## czib, CXXC motif containing zinc binding protein, Danio rerio

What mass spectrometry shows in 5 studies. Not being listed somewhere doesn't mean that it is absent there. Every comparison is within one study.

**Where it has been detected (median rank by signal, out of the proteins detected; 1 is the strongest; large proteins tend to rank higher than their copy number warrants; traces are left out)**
embryo — rank 1500 of 3800 (1 study)
endothelial cells — rank 1100 of 2000 (1 study)
sperm — rank 1900 of 4700 (1 study)
liver — rank 3200 of 5200 (1 study)
PAC2 cells — rank 3600 of 6400 (1 study)